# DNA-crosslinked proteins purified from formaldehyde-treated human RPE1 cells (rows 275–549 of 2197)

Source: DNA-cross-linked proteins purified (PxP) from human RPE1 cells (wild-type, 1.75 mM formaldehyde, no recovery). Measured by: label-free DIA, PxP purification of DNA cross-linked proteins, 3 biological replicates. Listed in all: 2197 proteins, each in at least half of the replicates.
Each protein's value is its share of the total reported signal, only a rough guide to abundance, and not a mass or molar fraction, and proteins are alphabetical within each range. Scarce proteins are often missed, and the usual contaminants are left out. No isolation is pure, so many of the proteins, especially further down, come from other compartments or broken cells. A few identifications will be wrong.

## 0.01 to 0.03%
- ACLY (ATP-citrate synthase)  usual location: cytoplasm and cytosol
- AHCTF1 (Protein ELYS)  usual location: cytoplasm and nucleus
- AKAP9 (A-kinase anchor protein 9)  usual location: Golgi and cytoplasm
- ALDOA (Fructose-bisphosphate aldolase A)  usual location: cytoplasm and myofibril
- ALYREF (THO complex subunit 4)  usual location: nucleus and cytoplasm
- ARF4 (ADP-ribosylation factor 4)  usual location: Golgi and membrane
- ARL6IP4 (ADP-ribosylation factor-like protein 6-interacting protein 4)  usual location: nucleus and nucleolus
- ASNS (Asparagine synthetase [glutamine-hydrolyzing])
- ASPH (Aspartyl/asparaginyl beta-hydroxylase)  usual location: endoplasmic reticulum and sarcoplasmic reticulum membrane
- ATIC (Bifunctional purine biosynthesis protein ATIC)  usual location: cytoplasm and cytosol
- ATP1A1 (Sodium/potassium-transporting ATPase subunit alpha-1)  usual location: cell membrane and basolateral cell membrane
- ATP5F1A (ATP synthase F(1) complex subunit alpha, mitochondrial)  usual location: mitochondrion and cell membrane
- ATP5F1B (ATP synthase F(1) complex subunit beta, mitochondrial)  usual location: mitochondrion
- ATXN2L (Ataxin-2-like protein)  usual location: membrane and cytoplasm
- B2M (Beta-2-microglobulin)  usual location: secreted and cell surface
- BAG3 (BAG family molecular chaperone regulator 3)  usual location: nucleus and cytoplasm
- BCAT1 (Branched-chain-amino-acid aminotransferase, cytosolic)  usual location: cytoplasm
- BCAT2 (Branched-chain-amino-acid aminotransferase, mitochondrial)  usual location: mitochondrion
- BLMH (Bleomycin hydrolase)  usual location: cytoplasm and cytoplasmic granule
- BMS1 (Ribosome biogenesis protein BMS1 homolog)  usual location: nucleus and nucleolus
- BRIX1 (Ribosome biogenesis protein BRX1 homolog)  usual location: nucleus and nucleolus
- CACNA2D1 (Voltage-dependent calcium channel subunit alpha-2/delta-1)  usual location: membrane and cell membrane
- CACYBP (Calcyclin-binding protein)  usual location: nucleus and cytoplasm
- CALR (Calreticulin)  usual location: endoplasmic reticulum and cytoplasm
- CAPRIN1 (Caprin-1)  usual location: cytoplasm and cytoplasmic ribonucleoprotein granule
- CAVIN1 (Caveolae-associated protein 1)  usual location: membrane and caveola
- CCN1 (CCN family member 1)  usual location: secreted
- CCT4 (T-complex protein 1 subunit delta)  usual location: cytoplasm and melanosome
- CCT5 (T-complex protein 1 subunit epsilon)  usual location: cytoplasm and cytoskeleton
- CCT7 (T-complex protein 1 subunit eta)  usual location: cytoplasm
- CD276 (CD276 antigen)  usual location: membrane
- CD47 (Leukocyte surface antigen CD47)  usual location: cell membrane
- CDC42 (Cell division control protein 42 homolog)  usual location: cell membrane and cytoplasm
- CHD4 (Chromodomain-helicase-DNA-binding protein 4)  usual location: nucleus and cytoplasm
- CKAP4 (Cytoskeleton-associated protein 4)  usual location: endoplasmic reticulum and cell membrane
- CLIC1 (Chloride intracellular channel protein 1)  usual location: nucleus and cytoplasm
- COL4A1 (Collagen alpha-1(IV) chain)  usual location: secreted and extracellular space
- COL8A1 (Collagen alpha-1(VIII) chain)  usual location: secreted and extracellular space
- COPB1 (Coatomer subunit beta)  usual location: cytoplasm and Golgi
- COX4I1 (Cytochrome c oxidase subunit 4 isoform 1, mitochondrial)  usual location: mitochondrion
- CPSF6 (Cleavage and polyadenylation specificity factor subunit 6)  usual location: nucleus and nucleoplasm
- CS (Citrate synthase, mitochondrial)  usual location: mitochondrion
- CSDE1 (Cold shock domain-containing protein E1)  usual location: cytoplasm and stress granule
- CSE1L (Exportin-2)  usual location: cytoplasm and nucleus
- CSRP1 (Cysteine and glycine-rich protein 1)  usual location: nucleus
- CTSB (Cathepsin B)  usual location: lysosome and melanosome
- CYB5R3 (NADH-cytochrome b5 reductase 3)  usual location: endoplasmic reticulum and mitochondrion
- DDX24 (ATP-dependent RNA helicase DDX24)  usual location: cytoplasm and nucleus
- DDX27 (Probable ATP-dependent RNA helicase DDX27)  usual location: nucleus and nucleolus
- DDX46 (Probable ATP-dependent RNA helicase DDX46)  usual location: nucleus and cajal body
- DNAJC9 (DnaJ homolog subfamily C member 9)  usual location: nucleus and cytoplasm
- DNASE1L1 (Deoxyribonuclease-1-like 1)  usual location: endoplasmic reticulum
- DNASE2 (Deoxyribonuclease-2-alpha)  usual location: lysosome
- DPYSL2 (Dihydropyrimidinase-related protein 2)  usual location: cytoplasm and cytosol
- DPYSL3 (Dihydropyrimidinase-related protein 3)  usual location: cytoplasm and cell projection
- DSP (Desmoplakin)  usual location: cell junction and desmosome
- DSTN (Destrin)
- DYNLL1 (Dynein light chain 1, cytoplasmic)  usual location: cytoplasm and cytoskeleton
- ECPAS (Proteasome adapter and scaffold protein ECM29)  usual location: endoplasmic reticulum and endosome
- EEF1B2 (Elongation factor 1-beta)
- EEF1D (Elongation factor 1-delta)  usual location: nucleus
- EHD4 (EH domain-containing protein 4)  usual location: early endosome membrane and recycling endosome membrane
- EIF1AY/EIF1AX (Eukaryotic translation initiation factor 1A, Y-chromosomal)  usual location: cytoplasm
- EIF3A (Eukaryotic translation initiation factor 3 subunit A)  usual location: cytoplasm
- EIF3CL/EIF3C (Eukaryotic translation initiation factor 3 subunit C-like protein)  usual location: cytoplasm
- EIF3D (Eukaryotic translation initiation factor 3 subunit D)  usual location: cytoplasm
- EIF4G1 (Eukaryotic translation initiation factor 4 gamma 1)  usual location: cytoplasm and nucleus
- EIF5B (Eukaryotic translation initiation factor 5B)  usual location: cytoplasm
- ENAH (Protein enabled homolog)  usual location: cytoplasm and cytoskeleton
- EPB41L2 (Band 4.1-like protein 2)  usual location: cytoplasm and cytoskeleton
- EPRS1 (Bifunctional glutamate/proline--tRNA ligase)  usual location: cytoplasm and cytosol
- EWSR1 (RNA-binding protein EWS)  usual location: nucleus and cytoplasm
- F13A1 (Coagulation factor XIII A chain)  usual location: cytoplasm and secreted
- FASN (Fatty acid synthase)  usual location: cytoplasm and melanosome
- FAU (Ubiquitin-like FUBI-ribosomal protein eS30 fusion protein)  usual location: cytoplasm and nucleus
- FERMT3 (Fermitin family homolog 3)  usual location: cell projection and podosome
- FGF2 (Fibroblast growth factor 2)  usual location: secreted and nucleus
- FHL1 (Four and a half LIM domains protein 1)  usual location: cytoplasm and nucleus
- FHL2 (Four and a half LIM domains protein 2)  usual location: cytoplasm and nucleus
- FLT4 (Vascular endothelial growth factor receptor 3)  usual location: cell membrane and cytoplasm
- FMC1/LUC7L2 (Protein FMC1 homolog)  usual location: mitochondrion
- FTSJ3 (pre-rRNA 2'-O-ribose RNA methyltransferase FTSJ3)  usual location: nucleus and nucleolus
- GALK1 (Galactokinase)
- GANAB (Neutral alpha-glucosidase AB)  usual location: endoplasmic reticulum and Golgi
- GARS1 (Glycine--tRNA ligase)  usual location: cytoplasm and cell projection
- GLO1 (Lactoylglutathione lyase)
- GNL3 (Guanine nucleotide-binding protein-like 3)  usual location: nucleus and nucleolus
- GNS (N-acetylglucosamine-6-sulfatase)  usual location: lysosome
- GOLGB1 (Golgin subfamily B member 1)  usual location: Golgi
- GOT1 (Aspartate aminotransferase, cytoplasmic)  usual location: cytoplasm
- GOT2 (Aspartate aminotransferase, mitochondrial)  usual location: mitochondrion and cell membrane
- GRN (Progranulin)  usual location: secreted and lysosome
- GSPT1 (Eukaryotic peptide chain release factor GTP-binding subunit ERF3A)
- GSTP1 (Glutathione S-transferase P)  usual location: cytoplasm and mitochondrion
- GTPBP4 (GTP-binding protein 4)  usual location: nucleus and nucleolus
- H2AC21 (Histone H2A type 2-B)  usual location: nucleus and chromosome
- HDGFL2 (Hepatoma-derived growth factor-related protein 2)  usual location: nucleus and cytoplasm
- HDGFL3 (Hepatoma-derived growth factor-related protein 3)  usual location: nucleus
- HEG1 (Protein HEG homolog 1)  usual location: cell membrane and cell junction
- HGS (Hepatocyte growth factor-regulated tyrosine kinase substrate)  usual location: cytoplasm and early endosome membrane
- HK1 (Hexokinase-1)  usual location: mitochondrion and cytoplasm
- HM13 (Signal peptide peptidase)  usual location: endoplasmic reticulum and membrane
- HMGB3 (High mobility group protein B3)  usual location: nucleus and chromosome
- HNRNPF (Heterogeneous nuclear ribonucleoprotein F)  usual location: nucleus and nucleoplasm
- HNRNPUL2 (Heterogeneous nuclear ribonucleoprotein U-like protein 2)  usual location: nucleus
- HSPA1B (Heat shock 70 kDa protein 1B)  usual location: cytoplasm and cytoskeleton
- HSPA9 (Stress-70 protein, mitochondrial)  usual location: mitochondrion and nucleus
- HSPG2 (Basement membrane-specific heparan sulfate proteoglycan core protein)  usual location: secreted and extracellular space
- HSPH1 (Heat shock protein 105 kDa)  usual location: cytoplasm
- HUWE1 (E3 ubiquitin-protein ligase HUWE1)  usual location: cytoplasm and nucleus
- HYOU1 (Hypoxia up-regulated protein 1)  usual location: endoplasmic reticulum
- IARS1 (Isoleucine--tRNA ligase, cytoplasmic)  usual location: cytoplasm and cytosol
- IFI16 (Gamma-interferon-inducible protein 16)  usual location: nucleus and cytoplasm
- IGF2R (Cation-independent mannose-6-phosphate receptor)  usual location: Golgi and endosome membrane
- IKBIP (Inhibitor of nuclear factor kappa-B kinase-interacting protein)  usual location: endoplasmic reticulum
- ILK (Scaffold protein ILK)  usual location: cell junction and focal adhesion
- IMPDH2 (Inosine-5'-monophosphate dehydrogenase 2)  usual location: cytoplasm and nucleus
- INPPL1 (Phosphatidylinositol 3,4,5-trisphosphate 5-phosphatase 2)  usual location: cytoplasm and cytosol
- IPO5 (Importin-5)  usual location: cytoplasm and nucleus
- KANK2 (KN motif and ankyrin repeat domain-containing protein 2)  usual location: cytoplasm and mitochondrion
- KPNB1 (Importin subunit beta-1)  usual location: cytoplasm and nucleus
- KRT18 (Keratin, type I cytoskeletal 18)  usual location: nucleus and cytoplasm
- KTN1 (Kinectin)  usual location: endoplasmic reticulum
- LAMB1 (Laminin subunit beta-1)  usual location: secreted and extracellular space
- LAMC1 (Laminin subunit gamma-1)  usual location: secreted and extracellular space
- LDHA (L-lactate dehydrogenase A chain)  usual location: cytoplasm
- LLPH (Protein LLP homolog)  usual location: nucleus and nucleolus
- LMNB1 (Lamin-B1)  usual location: nucleus
- LMNB2 (Lamin-B2)  usual location: nucleus
- LMO7 (LIM domain only protein 7)
- LRPPRC (Leucine-rich PPR motif-containing protein, mitochondrial)  usual location: mitochondrion and nucleus
- LRRC59 (Leucine-rich repeat-containing protein 59)  usual location: microsome membrane and endoplasmic reticulum
- LUC7L3 (Luc7-like protein 3)  usual location: nucleus
- MAN2B1 (Lysosomal alpha-mannosidase)  usual location: lysosome
- MCM3 (DNA replication licensing factor MCM3)  usual location: nucleus and chromosome
- MDH1 (Malate dehydrogenase, cytoplasmic)  usual location: cytoplasm and cytosol
- MDH2 (Malate dehydrogenase, mitochondrial)  usual location: mitochondrion
- MECP2 (Methyl-CpG-binding protein 2)  usual location: nucleus
- MRE11 (Double-strand break repair protein MRE11)  usual location: nucleus and chromosome
- MT2A/MT1G/MT1X (Metallothionein-2)
- MTHFD1 (C-1-tetrahydrofolate synthase, cytoplasmic)  usual location: cytoplasm
- MYL12B/MYL12A (Myosin regulatory light chain 12B)
- MYLK (Myosin light chain kinase, smooth muscle)  usual location: cytoplasm and cell projection
- NASP (Nuclear autoantigenic sperm protein)  usual location: cytoplasm and nucleus
- NME2 (Nucleoside diphosphate kinase B)  usual location: cytoplasm and cell projection
- NOLC1 (Nucleolar and coiled-body phosphoprotein 1)  usual location: nucleus and nucleolus
- NOP56 (Nucleolar protein 56)  usual location: nucleus and nucleolus
- NOP58 (Nucleolar protein 58)  usual location: nucleus and nucleolus
- NPC1 (NPC intracellular cholesterol transporter 1)  usual location: late endosome membrane and lysosome
- NPTN (Neuroplastin)  usual location: cell membrane and postsynaptic density
- NUCKS1 (Nuclear ubiquitous casein and cyclin-dependent kinase substrate 1)  usual location: nucleus and chromosome
- PABPC1 (Polyadenylate-binding protein 1)  usual location: cytoplasm and stress granule
- PALLD (Palladin)  usual location: cytoplasm and cytoskeleton
- PARP1 (Poly [ADP-ribose] polymerase 1)  usual location: chromosome and nucleus
- PCM1 (Pericentriolar material 1 protein)  usual location: cytoplasm and cytoskeleton
- PCNT (Pericentrin)  usual location: cytoplasm and cytoskeleton
- PDLIM5 (PDZ and LIM domain protein 5)  usual location: postsynaptic density and presynapse
- PDLIM7 (PDZ and LIM domain protein 7)  usual location: cytoplasm and cytoskeleton
- PEPD (Xaa-Pro dipeptidase)
- PFKP (ATP-dependent 6-phosphofructokinase, platelet type)  usual location: cytoplasm
- PHF6 (PHD finger protein 6)  usual location: nucleus and nucleolus
- POSTN (Periostin)  usual location: Golgi and secreted
- PPA1 (Inorganic pyrophosphatase)  usual location: cytoplasm
- PPIB (Peptidyl-prolyl cis-trans isomerase B)  usual location: virion and endoplasmic reticulum
- PRDX6 (Peroxiredoxin-6)  usual location: cytoplasm and lysosome
- PRKCSH (Glucosidase 2 subunit beta)  usual location: endoplasmic reticulum
- PRMT1 (Protein arginine N-methyltransferase 1)  usual location: nucleus and nucleoplasm
- PRPF38B (Pre-mRNA-splicing factor 38B)  usual location: nucleus
- PRPF40A (Pre-mRNA-processing factor 40 homolog A)  usual location: nucleus
- PRRC2C (Protein PRRC2C)  usual location: cytoplasm and stress granule
- PSAT1 (Phosphoserine aminotransferase)
- PSMA1 (Proteasome subunit alpha type-1)  usual location: cytoplasm and nucleus
- PSMA3 (Proteasome subunit alpha type-3)  usual location: cytoplasm and nucleus
- PSMA4 (Proteasome subunit alpha type-4)  usual location: cytoplasm and nucleus
- PSMA6 (Proteasome subunit alpha type-6)  usual location: cytoplasm and nucleus
- PSMA7 (Proteasome subunit alpha type-7)  usual location: cytoplasm and nucleus
- PTGES3 (Prostaglandin E synthase 3)  usual location: cytoplasm
- PUM3 (Pumilio homolog 3)  usual location: nucleus and nucleolus
- RAB5C (Ras-related protein Rab-5C)  usual location: cell membrane and early endosome membrane
- RAC1 (Ras-related C3 botulinum toxin substrate 1)  usual location: cell membrane and melanosome
- RANBP1 (Ran-specific GTPase-activating protein)
- RBBP4 (Histone-binding protein RBBP4)  usual location: nucleus and chromosome
- RBM14 (RNA-binding protein 14)  usual location: nucleus and nucleolus
- RBM28 (RNA-binding protein 28)  usual location: nucleus and nucleolus
- RCN1 (Reticulocalbin-1)  usual location: endoplasmic reticulum
- RECQL (ATP-dependent DNA helicase Q1)  usual location: nucleus
- RGPD3 (RanBP2-like and GRIP domain-containing protein 3)
- RHOA (Transforming protein RhoA)  usual location: cell membrane and cytoplasm
- RNH1 (Ribonuclease inhibitor)  usual location: cytoplasm and nucleus
- RNMT (mRNA cap guanine-N(7) methyltransferase)  usual location: nucleus
- RPA1 (Replication protein A 70 kDa DNA-binding subunit)  usual location: nucleus and pml body
- RPL10 (Large ribosomal subunit protein uL16)  usual location: cytoplasm
- RPL10A (Large ribosomal subunit protein uL1)  usual location: cytoplasm
- RPL13A (Large ribosomal subunit protein uL13)  usual location: cytoplasm
- RPL15 (Large ribosomal subunit protein eL15)  usual location: cytoplasm
- RPL18A (Large ribosomal subunit protein eL20)  usual location: cytoplasm
- RPL19 (Large ribosomal subunit protein eL19)  usual location: cytoplasm
- RPL21 (Large ribosomal subunit protein eL21)  usual location: cytoplasm and cytosol
- RPL26 (Large ribosomal subunit protein uL24)  usual location: cytoplasm
- RPL27 (Large ribosomal subunit protein eL27)  usual location: cytoplasm and cytosol
- RPL32 (Large ribosomal subunit protein eL32)  usual location: cytoplasm
- RPL35A (Large ribosomal subunit protein eL33)  usual location: cytoplasm
- RPL36AL (Ribosomal protein eL42-like)  usual location: cytoplasm
- RPL9 (Large ribosomal subunit protein uL6)  usual location: cytoplasm
- RPLP0 (Large ribosomal subunit protein uL10)  usual location: nucleus and cytoplasm
- RPS10 (Small ribosomal subunit protein eS10)  usual location: cytoplasm and nucleus
- RPS21 (Small ribosomal subunit protein eS21)  usual location: cytoplasm and cytosol
- RPS27L (Ribosomal protein eS27-like)
- RPS7 (Small ribosomal subunit protein eS7)  usual location: cytoplasm and cytoskeleton
- RPS9 (Small ribosomal subunit protein uS4)  usual location: cytoplasm and nucleus
- RRP12 (RRP12-like protein)  usual location: nucleus and nucleolus
- S100A6 (Protein S100-A6)  usual location: nucleus and cytoplasm
- S100A8 (Protein S100-A8)  usual location: secreted and cytoplasm
- SAFB (Scaffold attachment factor B1)  usual location: nucleus
- SAR1A (Small COPII coat GTPase SAR1A)  usual location: endoplasmic reticulum and Golgi
- SEC24C (Protein transport protein Sec24C)  usual location: cytoplasmic vesicle and copii-coated vesicle membrane
- SEPTIN2 (Septin-2)  usual location: cytoplasm and cytoskeleton
- SEPTIN7 (Septin-7)  usual location: cytoplasm and chromosome
- SEPTIN9 (Septin-9)  usual location: cytoplasm and cytoskeleton
- SERPINH1 (Serpin H1)  usual location: endoplasmic reticulum
- SET (Protein SET)  usual location: cytoplasm and cytosol
- SF3A1 (Splicing factor 3A subunit 1)  usual location: nucleus
- SH3GL1 (Endophilin-A2)  usual location: cytoplasm and early endosome membrane
- SLC1A5 (Neutral amino acid transporter B(0))  usual location: cell membrane and melanosome
- SLC25A5 (ADP/ATP translocase 2)  usual location: mitochondrion and membrane
- SLC3A2 (Amino acid transporter heavy chain SLC3A2)  usual location: apical cell membrane and cell membrane
- SLK (STE20-like serine/threonine-protein kinase)  usual location: cytoplasm
- SMARCA5 (SWI/SNF-related matrix-associated actin-dependent regulator of chromatin subfamily A member 5)  usual location: nucleus and chromosome
- SND1 (Staphylococcal nuclease domain-containing protein 1)  usual location: cytoplasm and nucleus
- SNRPD1 (Small nuclear ribonucleoprotein Sm D1)  usual location: cytoplasm and cytosol
- SNRPD2 (Small nuclear ribonucleoprotein Sm D2)  usual location: cytoplasm and cytosol
- SNRPD3 (Small nuclear ribonucleoprotein Sm D3)  usual location: cytoplasm and cytosol
- SON (Protein SON)  usual location: nucleus
- SRP14 (Signal recognition particle 14 kDa protein)  usual location: cytoplasm
- SRRM1 (Serine/arginine repetitive matrix protein 1)  usual location: nucleus
- SRSF1 (Serine/arginine-rich splicing factor 1)  usual location: cytoplasm and nucleus
- SRSF3 (Serine/arginine-rich splicing factor 3)  usual location: nucleus and cytoplasm
- SSB (Lupus La protein)  usual location: nucleus
- SSR1 (Translocon-associated protein subunit alpha)  usual location: endoplasmic reticulum
- SSRP1 (FACT complex subunit SSRP1)  usual location: nucleus and nucleolus
- STMN1 (Stathmin)  usual location: cytoplasm and cytoskeleton
- SUB1 (Activated RNA polymerase II transcriptional coactivator p15)  usual location: nucleus
- SUPT16H (FACT complex subunit SPT16)  usual location: nucleus and chromosome
- SUPT5H (Transcription elongation factor SPT5)  usual location: nucleus
- TECR (Very-long-chain enoyl-CoA reductase)  usual location: endoplasmic reticulum
- TES (Testin)  usual location: cytoplasm and cell junction
- TGFBI (Transforming growth factor-beta-induced protein ig-h3)  usual location: secreted and extracellular space
- THBS1 (Thrombospondin-1)  usual location: secreted and cell surface
- TJP1 (Tight junction protein 1)  usual location: cell membrane and cell junction
- TMPO (Lamina-associated polypeptide 2, isoform alpha)  usual location: nucleus and chromosome
- TNS3 (Tensin-3)  usual location: cell junction and focal adhesion
- TPM2 (Tropomyosin beta chain)  usual location: cytoplasm and cytoskeleton
- TPR (Nucleoprotein TPR)  usual location: nucleus and nuclear pore complex
- TPT1 (Translationally-controlled tumor protein)  usual location: cytoplasm
- TRIM25 (E3 ubiquitin/ISG15 ligase TRIM25)  usual location: cytoplasm and stress granule
- TRIP11 (Thyroid receptor-interacting protein 11)  usual location: Golgi and cytoplasm
- TRIP12 (E3 ubiquitin-protein ligase TRIP12)  usual location: nucleus and nucleoplasm
- TUBB3 (Tubulin beta-3 chain)  usual location: cytoplasm and cytoskeleton
- TUBB4B (Tubulin beta-4B chain)  usual location: cytoplasm and cytoskeleton
- TXNDC5 (Thioredoxin domain-containing protein 5)  usual location: endoplasmic reticulum
- U2AF2 (Splicing factor U2AF 65 kDa subunit)  usual location: nucleus
- UBA1 (Ubiquitin-like modifier-activating enzyme 1)  usual location: cytoplasm and mitochondrion
- UBR4 (E3 ubiquitin-protein ligase UBR4)  usual location: cytoplasm and cytoskeleton
- UBTF (Nucleolar transcription factor 1)  usual location: nucleus and nucleolus
- UCHL1 (Ubiquitin carboxyl-terminal hydrolase isozyme L1)  usual location: cytoplasm and endoplasmic reticulum
- UGDH (UDP-glucose 6-dehydrogenase)
- USP9X (Ubiquitin carboxyl-terminal hydrolase 9X)  usual location: cytoplasm and cytosol
- VCP (Transitional endoplasmic reticulum ATPase)  usual location: cytoplasm and cytosol
- VRK1 (Serine/threonine-protein kinase VRK1)  usual location: nucleus and cytoplasm
- WDR1 (WD repeat-containing protein 1)  usual location: cytoplasm and cytoskeleton
- XPO1 (Exportin-1)  usual location: cytoplasm and nucleus
- YWHAQ (14-3-3 protein theta)  usual location: cytoplasm
- YWHAZ (14-3-3 protein zeta/delta)  usual location: cytoplasm and melanosome
- ZBTB38 (Zinc finger and BTB domain-containing protein 38)  usual location: nucleus and chromosome
- ZFR (Zinc finger RNA-binding protein)  usual location: nucleus and cytoplasm